BCL2L2 Bcl-2-like protein 2 in Homo sapiens

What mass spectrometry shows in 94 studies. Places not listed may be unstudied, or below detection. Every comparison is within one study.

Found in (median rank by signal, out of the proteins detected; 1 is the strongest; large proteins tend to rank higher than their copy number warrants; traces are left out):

• stem cell-derived islets: no. 330 of 4700 (1 study)
• NCI-H660 cells: no. 470 of 9500 (1 study)
• Merkel cell carcinoma xenograft tumor (Homo sapiens with Mus musculus): no. 620 of 11000 (1 study)
• VL-17A cells: no. 480 of 6100 (1 study)
• BT-20 cells: no. 560 of 8100 (1 study)
• proximal tubular epithelial cells: no. 530 of 6400 (1 study)
• H441 cells: no. 690 of 7600 (1 study)
• hESC-derived organoids: no. 720 of 7200 (1 study)
• A375R cells: no. 670 of 5600 (1 study)
• Purkinje cells: no. 610 of 3400 (1 study)
• melanoma: no. 730 of 4800 (1 study)
• LS1034 cells: no. 950 of 7900 (1 study)
• PSN1 cells: no. 1100 of 8900 (1 study)
• SCC61 cells: no. 710 of 3300 (1 study)
• JSQ-3 cells: no. 730 of 3300 (1 study)
• VCaP cells: no. 1200 of 7100 (1 study)
• iPSC-derived astrocytes (Homo sapiens with JC polyomavirus): no. 1300 of 7600 (1 study)
• SQ20B cells: no. 860 of 3200 (1 study)
• Hs 578T cells: no. 1200 of 5800 (1 study)
• colon organoids: no. 1300 of 7500 (1 study)
• renal proximal tubular epithelial cells: no. 1300 of 7500 (1 study)
• HMC3 cells: no. 1400 of 8200 (1 study)
• renal proximal tubular epithelial cells (Homo sapiens with BK polyomavirus): no. 1400 of 7500 (1 study)
• cultured cancer cells: no. 1600 of 8300 (1 study)
• A549-ACE2 cells (Homo sapiens with Severe acute respiratory syndrome coronavirus 2): no. 1300 of 5700 (1 study)
• patient-derived tumoroids: no. 1400 of 6600 (1 study)
• fibroblasts (Homo sapiens with Murine respirovirus): no. 1600 of 7300 (1 study)
• HFFF-TERT fibroblasts: no. 1500 of 6900 (2 studies, 1300 to 1800)
• IMR-90 cells: no. 1700 of 8500 (1 study)
• THP-1 macrophages (Homo sapiens with Vaccinia virus): no. 1600 of 7200 (1 study)
• A549-ACE2 cells (Homo sapiens with Severe acute respiratory syndrome-related coronavirus): no. 1400 of 5700 (1 study)
• A549-ACE2 cells: no. 1400 of 5700 (1 study)
• HFFF-TERT fibroblasts (Homo sapiens with Vaccinia virus): no. 1600 of 6900 (2 studies, 1300 to 1900)
• kidney tubular epithelial cells: no. 1900 of 9200 (1 study)
• urothelial cells: no. 1700 of 7500 (1 study)
• cardiac microtissue: no. 1100 of 3300 (1 study)
• urothelial cells (Homo sapiens with BK polyomavirus): no. 1800 of 7500 (1 study)
• RPMI 8226 cells: no. 810 of 1600 (1 study)
• HaCaT cells (Homo sapiens with Human alphaherpesvirus 1): no. 1700 of 5800 (1 study)
• transplanted colon organoids: no. 1500 of 4700 (1 study)
• BJ-5ta cells: no. 1800 of 6400 (1 study)
• fibroblasts (Homo sapiens with Human betaherpesvirus 5): no. 1900 of 6900 (1 study)
• MV4-11 cells: no. 1800 of 5900 (2 studies, 470 to 3100)
• HFFF-TERT fibroblasts (Homo sapiens with human cytomegalovirus): no. 1900 of 5800 (1 study)
• exocrine pancreas parenchyma: no. 1300 of 2500 (1 study)
• colon goblet cells: no. 2100 of 6800 (1 study)
• LM2 cells: no. 2200 of 7400 (1 study)
• fibroblasts: no. 2200 of 7000 (2 studies, 1600 to 2800)
• dermal fibroblasts: no. 1900 of 5300 (4 studies, 1400 to 2500)
• A549 cells (Homo sapiens with Simian adenovirus Y25 with Severe acute respiratory syndrome coronavirus 2): no. 2100 of 6400 (1 study)
• fibroblasts (Homo sapiens with human cytomegalovirus): no. 2200 of 6600 (1 study)
• LS174T cells: no. 2100 of 6000 (1 study)
• HCT-15 cells: no. 2100 of 5900 (2 studies, 1100 to 3100)
• HFFF-TERT fibroblasts (Homo sapiens with Human betaherpesvirus 5): no. 2300 of 7000 (2 studies, 1600 to 3100)
• frontal cortex: no. 2100 of 5500 (2 studies, 1600 to 2500)
• skin organoid epidermis: no. 2500 of 7100 (1 study)
• bronchial epithelial cells (Homo sapiens with Severe acute respiratory syndrome coronavirus 2): no. 2200 of 5400 (1 study)
• bronchial epithelial cells (Homo sapiens with Severe acute respiratory syndrome-related coronavirus): no. 2200 of 5400 (1 study)
• cerebral cortex: no. 2200 of 5500 (1 study)
• RPTEC/TERT1 cells: no. 1900 of 4000 (1 study)
• bronchial epithelial cells: no. 2300 of 5500 (1 study)
• BxPC-3 cells: no. 1800 of 3400 (2 studies, 1800 to 1900)
• bone marrow mesenchymal stromal cells: no. 2400 of 5800 (1 study)
• temporal cortex: no. 2200 of 4800 (2 studies, 2100 to 2300)
• PC-3 cells: no. 2900 of 8300 (2 studies, 710 to 5200)
• ACH-3P cells: no. 1600 of 2600 (1 study)
• A549 cells (Homo sapiens with Influenza A virus): no. 2400 of 5600 (1 study)
• synovial fibroblasts: no. 2500 of 6000 (1 study)
• glioblastoma primary cells: no. 1900 of 3200 (1 study)
• K029A cells: no. 2800 of 6600 (1 study)
• hippocampal graft (Homo sapiens with Mus musculus): no. 3100 of 7600 (1 study)
• neutrophils: no. 1900 of 2900 (1 study)
• thoracic aorta: no. 3000 of 6800 (1 study)
• HFF-1 cells (Homo sapiens with Monkeypox virus): no. 2000 of 3000 (1 study)
• jejunal enterocytes: no. 2900 of 6200 (1 study)
• A549 cells (Homo sapiens with Influenza B virus): no. 2700 of 5300 (1 study)
• MRC-5 cells: no. 3200 of 5900 (1 study)
• jejunal enteroids: no. 3400 of 6700 (1 study)
• brain: no. 3000 of 5100 (1 study)
• MRC-5 cells (Homo sapiens with Simian adenovirus Y25 with Severe acute respiratory syndrome coronavirus 2): no. 3200 of 5900 (1 study)
• perirhinal cortex: no. 3000 of 4900 (1 study)
• brainstem: no. 2700 of 4000 (1 study)
• SK-N-BE(2) cells: no. 3900 of 7600 (1 study)
• entorhinal cortex: no. 3200 of 4800 (1 study)
• hippocampus: no. 3500 of 5300 (1 study)
• prefrontal cortex: no. 4600 of 8500 (1 study)
• CA1 region of hippocampus: no. 3700 of 5300 (1 study)
• pancreatic islets: no. 4500 of 6900 (1 study)
• kidney cortex: no. 4300 of 6200 (1 study)
• K562 cells: no. 5100 of 7600 (2 studies, 4800 to 5400)
• Flp-In 293 cells: no. 5200 of 7700 (1 study)
• MD55A3 cells: no. 5200 of 7700 (1 study)
• SK-MEL-28 cells: no. 6900 of 11000 (1 study)
• prostate cancer cells: no. 6600 of 9600 (1 study)

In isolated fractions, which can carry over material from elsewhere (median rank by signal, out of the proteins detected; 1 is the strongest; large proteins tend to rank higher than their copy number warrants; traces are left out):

• LS1034 cells, culture medium: no. 940 of 5700 (1 study)
• fibroblasts, nucleus: no. 1100 of 6600 (1 study)
• fibroblasts, nucleus (Homo sapiens with Murine respirovirus): no. 1100 of 6600 (1 study)
• SW480 cells, culture medium: no. 1300 of 5100 (1 study)

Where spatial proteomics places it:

• nucleus (UniProt gives mitochondrion): SGBS adipocytes, SGBS preadipocytes

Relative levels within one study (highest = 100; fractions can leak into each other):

• bone cancer cell lines 100, haematopoietic and lymphoid cancer cell lines 89, autonomic ganglia cancer cell lines 81, upper aerodigestive tract cancer cell lines 79, down to kidney cancer cell lines 39
• stromal vascular fraction 100, white adipose tissue 69, adipocytes 19

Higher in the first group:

• influenza A virus infection (18 h) vs mock [human A549 cells]: 1.6-fold (n=3)
• hypoxia (1% O2, 1 week) vs normoxia (21% O2) [human HEK293 wild-type cells]: 1.7-fold (n=3)
• chronic heat stress 39 °C for 1 day vs 37 °C, wild type [human HEK293T cells]: 1.9-fold (n=3)
• day 1 vs day 0 of neuronal differentiation [H9 human embryonic stem cells differentiating into induced neurons by NGN2 induction]: 1.4-fold (n=2)
• day 2 vs day 0 of neuronal differentiation [H9 human embryonic stem cells differentiating into induced neurons by NGN2 induction]: 1.5-fold (n=2)
• day 4 vs day 0 of neuronal differentiation [H9 human embryonic stem cells differentiating into induced neurons by NGN2 induction]: 1.5-fold (n=2)
• day 6 vs day 0 of neuronal differentiation [H9 human embryonic stem cells differentiating into induced neurons by NGN2 induction]: 1.6-fold (n=2); this study has 3 more such comparisons
• day 7 of neuronal induction vs undifferentiated iPSCs [human iPSC-derived cells carrying doxycycline-inducible NGN2, cultured feeder-free]: quantified only in Day 7 neurons (n=3)
• day 14 of neuronal induction vs undifferentiated iPSCs [human iPSC-derived cells carrying doxycycline-inducible NGN2, cultured feeder-free]: quantified only in Day 14 neurons (n=3)
• day 7 of differentiation vs day 0 iPSCs [human Ff-I01 iPSCs differentiated into hepatocyte-like cells in 2D culture]: 1.4-fold (n=3)
• day 9 of differentiation vs day 0 iPSCs [human Ff-I01 iPSCs differentiated into hepatocyte-like cells in 2D culture]: 1.4-fold (n=3)
• day 11 of differentiation vs day 0 iPSCs [human Ff-I01 iPSCs differentiated into hepatocyte-like cells in 2D culture]: 1.3-fold (n=3)
• large cell neuroendocrine carcinoma vs adenocarcinoma [early-stage non-small cell lung cancer tumours]: 1.3-fold (n=10)
• long-term estrogen-deprived (LTED) vs parental, both serum-starved and unstimulated [human MCF7 breast cancer cells]: 1.7-fold (n=3)

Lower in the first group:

• HSV-1 infection 36 h vs 0 h [human gingival fibroblasts cultured in vitro]: 1.5-fold (n=3)
• gefitinib-resistant HCC827/GR vs parental HCC827 [human HCC827 lung adenocarcinoma cells]: quantified only in HCC827 parental (n=3)
• iPSC 201B7 vs parental dermal fibroblasts [human induced pluripotent stem cells 201B7 vs human dermal fibroblasts HDF1388 in culture]: quantified only in Fibroblasts (n=3)
• day 21 of differentiation vs day 0 iPSCs [human Ff-I01 iPSCs differentiated into hepatocyte-like cells in 2D culture]: 1.8-fold (n=3)
• A-83-01 vs no inhibitor, both with TGFb [human LX2 hepatic stellate cells]: 1.5-fold (n=3)

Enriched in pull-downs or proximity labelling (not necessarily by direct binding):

• TOMM22-FLAG pull-down vs empty vector pull-down, both after tBu-PhoX crosslinking [anti-FLAG pull-downs from mitochondria of human HEK293T cells]: quantified only in TOMM22-FLAG crosslinked (n=5)

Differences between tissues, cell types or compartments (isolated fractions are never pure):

• primary adipocytes vs stromal vascular fraction [Homo sapiens]: 5.4-fold lower (n=7)
• HepG2 cells vs PH5CH hepatocytes [Homo sapiens]: 2-fold higher (n=3)